# Homo sapiens Coagulation factor V (F5)

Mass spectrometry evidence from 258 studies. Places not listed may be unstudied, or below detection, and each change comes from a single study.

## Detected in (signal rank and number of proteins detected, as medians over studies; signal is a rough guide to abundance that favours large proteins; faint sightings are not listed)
blood platelets: #64 of 2600 (4 studies, 40 to 200)
platelets: #96 of 3100 (7 studies, 44 to 280)
exhaled breath condensate (Homo sapiens with Mycobacterium tuberculosis): #47 of 240 (1 study)
aqueous humor: #84 of 740 (6 studies, 49 to 200)
exhaled breath condensate: #76 of 270 (1 study)
blood: #240 of 2200 (2 studies, 180 to 300)
cerebrospinal fluid: #160 of 780 (27 studies, middle half 130 to 330)
occipital artery: #490 of 4200 (1 study)
pleura: #570 of 5500 (1 study)
mural thrombus: #320 of 1700 (1 study)
blood plasma (Homo sapiens with Severe acute respiratory syndrome coronavirus 2): #130 of 290 (1 study)
platelet-rich fibrin: #110 of 180 (1 study)
lens capsule: #230 of 680 (2 studies, 140 to 310)
blood serum: #180 of 400 (23 studies, middle half 150 to 200)
blood plasma: #180 of 370 (52 studies, middle half 150 to 210)
tear fluid: #520 of 2700 (6 studies, 340 to 2100)
red blood cells: #230 of 520 (2 studies, 200 to 270)
vitreous humor: #270 of 600 (4 studies, 120 to 380)
synovial fluid: #200 of 310 (1 study)
leukocytes: #350 of 880 (1 study)
peripheral blood mononuclear cells: #930 of 6300 (3 studies, 52 to 1300)
thrombus: #510 of 1800 (2 studies, 140 to 890)
surgical drain fluid: #520 of 1700 (1 study)
cerebral thrombus: #300 of 530 (1 study)
bronchoalveolar lavage fluid: #680 of 2000 (1 study)
temporal artery: #1000 of 4200 (1 study)
drain fluid: #610 of 1500 (1 study)
urine: #750 of 2000 (5 studies, 290 to 900)
amniotic fluid: #720 of 1700 (2 studies, 440 to 1000)
NP/inner annulus fibrosus: #560 of 990 (1 study)
spleen: #1000 of 3200 (1 study)
blood neutrophils: #1000 of 3100 (3 studies, 100 to 1500)
carotid atherosclerotic plaque: #1300 of 4400 (1 study)
bile: #870 of 2000 (2 studies, 820 to 920)
tear fluid and conjunctival cells: #650 of 1100 (1 study)
sonicate fluid: #1100 of 2700 (1 study)
outer annulus fibrosus: #800 of 1500 (1 study)
sputum: #800 of 1500 (2 studies, 580 to 1000)
high-grade glioma: #1500 of 4600 (1 study)
bone marrow plasma cells: #1700 of 5900 (1 study)
intermediate monocytes: #1400 of 4100 (1 study)
nasal secretions: #870 of 1400 (1 study)
gingival crevicular fluid (Homo sapiens with microbial community): #1300 of 2500 (1 study)
metastatic pancreatic ductal adenocarcinoma tumor: #2800 of 7000 (1 study)
naive T cells: #2600 of 5400 (1 study)
skull: #2400 of 4200 (2 studies, 1500 to 3300)
aortic valve: #2300 of 3800 (1 study)
primary hepatocytes: #2800 of 5400 (2 studies, 2700 to 2900)
hepatocyte spheroids: #2300 of 3700 (1 study)
liver spheroids: #3000 of 5900 (1 study)
anterior lens capsule: #2900 of 5500 (1 study)
liver: #2800 of 5200 (6 studies, 2100 to 3800)
colon goblet cells: #3300 of 6800 (1 study)
lung: #4000 of 9800 (2 studies, 3400 to 4500)
bile duct: #2900 of 4600 (1 study)
pancreatic neuroendocrine neoplasm: #3700 of 7000 (1 study)
colon: #3600 of 5800 (2 studies, 2500 to 4700)
AML cells: #3700 of 6000 (1 study)
liver metastasis: #4200 of 7000 (1 study)
ovarian tumor: #4800 of 8900 (1 study)
vertebra bone marrow: #3800 of 5400 (1 study)
testis: #3900 of 5700 (1 study)
breast: #4500 of 7300 (1 study)
head and neck squamous cell carcinoma tumor: #5200 of 9200 (1 study)
colorectal tumor: #5600 of 10000 (1 study)

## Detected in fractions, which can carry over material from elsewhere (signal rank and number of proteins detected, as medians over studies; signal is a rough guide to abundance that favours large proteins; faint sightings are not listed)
platelets, secretome: #38 of 1900 (1 study)
blood plasma, extracellular vesicles (Mus musculus with Homo sapiens with Plasmodium vivax): #15 of 250 (1 study)
cerebrospinal fluid, extracellular vesicles: #49 of 1300 (1 study)
platelet releasate, secreted proteins: #29 of 170 (1 study)
blood serum, peptide fraction: #30 of 140 (1 study)
blood serum, depleted of abundant proteins: #74 of 570 (13 studies, middle half 52 to 140)
leukocyte- and platelet-rich fibrin, culture medium: #94 of 900 (1 study)
platelets, extracellular vesicles: #92 of 810 (1 study)
blood plasma, extracellular vesicles: #110 of 930 (7 studies, 30 to 160)
blood plasma, extracellular vesicles (Homo sapiens with Leishmania infantum): #62 of 300 (1 study)
blood plasma, depleted of abundant proteins: #100 of 660 (25 studies, middle half 77 to 150)
cerebrospinal fluid, bead-enriched fraction: #120 of 880 (1 study)
plasma cells, cell surface: #240 of 3500 (1 study)
blood plasma, bead-enriched proteins: #64 of 240 (1 study)
blood, depleted of abundant proteins: #140 of 1100 (1 study)
hemodialysis filter membrane eluate, eluate: #140 of 1000 (1 study)
blood plasma, depleted of abundant proteins (Homo sapiens with Salmonella enterica): #87 of 350 (1 study)
cerebrospinal fluid, depleted of abundant proteins: #150 of 750 (3 studies, 94 to 190)

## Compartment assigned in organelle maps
cytosol (UniProt gives secreted): NCI-H1568 cells

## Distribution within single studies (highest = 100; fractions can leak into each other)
fractions of blood plasma: extracellular vesicles 100, depleted of abundant proteins 59, whole 39

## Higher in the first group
biliary atresia vs healthy controls, in blood plasma of infants: 1.7-fold (n=9)
delivery vs third trimester of pregnancy, in serum from mothers in a mother-infant cohort: 1.6-fold (n=22)
0.1% blood spike-in vs no blood, in cerebrospinal fluid from human donors: 2-fold (n=4)
subarachnoid hemorrhage vs control, in cerebrospinal fluid from human patients: 1.5-fold (n=4)
aneurysm tissue without thrombus vs control aorta, in infrarenal abdominal aorta tissue from human adults: 8-fold (n=5)
hepatocellular carcinoma tumor vs adjacent non-tumor tissue, in liver tissue from patients with hepatocellular carcinoma: 4.4-fold (n=124)
hepatocellular carcinoma tumor vs adjacent non-tumorous liver, in immune cell-depleted cell pellets (tumor, hepatocyte and stromal cells) from liver tissue of patients with hepatocellular carcinoma: 2-fold (n=29)
2 days after wounding vs 1 day after wounding, in full-thickness skin biopsies from leg wounds of healthy older adults: 3.7-fold (n=14)
7 days after wounding vs 1 day after wounding, in full-thickness skin biopsies from leg wounds of healthy older adults: 1.6-fold (n=14)
reconditioning with whole blood vs decellularized, in tissue-engineered human veins: 4.6-fold (n=15)

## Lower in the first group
adrenocortical tumour vs normal adrenal tissue, in adrenal gland tissue from children: 2.5-fold (n=32)
activated platelet-rich plasma vs platelet-poor plasma, in blood plasma fractions of elderly patients after depletion of abundant proteins: 1.5-fold (n=32)
7 days storage vs immediate processing, citrate tube, in large extracellular vesicles isolated from blood plasma of healthy adults: 6.3-fold (n=3)
triple-negative breast tumor vs matched adjacent non-tumor tissue, in surgically resected breast tissue from patients with triple-negative breast cancer: 4.1-fold (n=9)
serum-free substitute vs fetal bovine serum at seeding, 2 weeks culture, in 3D spheroids of primary human hepatocytes: 1.6-fold (n=4)
serum-free substitute vs fetal bovine serum at seeding, 3 weeks culture, in 3D spheroids of primary human hepatocytes: 1.9-fold (n=4)
postoperative leakage vs no leakage, day 3 after surgery, in postoperative abdominal drain fluid from patients after pancreatic surgery: 2-fold (n=14)

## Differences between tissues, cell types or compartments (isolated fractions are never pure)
EV-rich SEC fraction vs bulk protein SEC fraction, in Homo sapiens ascites: 4.4-fold higher (n=12)
milk fat globule membrane fraction vs intact milk fat globules, in washed milk fat globules from human breast milk: 8.1-fold lower (n=12)
immune-enriched vs tumor-enriched cellular neighborhood, in archival FFPE triple-negative breast cancer tissue, laser-microdissected cellular neighborhoods: 2.8-fold higher (n=4)
extracellular vesicles vs input CSF, in Homo sapiens cerebrospinal fluid: 8.2-fold higher (n=2, technical repeats)
synovial fluid vs blood plasma, in Homo sapiens: 3.6-fold lower (n=9)

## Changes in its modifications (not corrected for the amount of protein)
S1150 phosphorylation (P12259): CRP-XL (10 µg/ml, 5 min) vs resting, in washed blood platelets from healthy adult volunteers: 1.3-fold lower (n=5)
S1533 phosphorylation (P12259): CRP-XL (10 µg/ml, 5 min) vs resting, in washed blood platelets from healthy adult volunteers: 1.4-fold lower (n=5)
S1690 phosphorylation (P12259): CRP-XL (10 µg/ml, 5 min) vs resting, in washed blood platelets from healthy adult volunteers: 1.4-fold lower (n=5)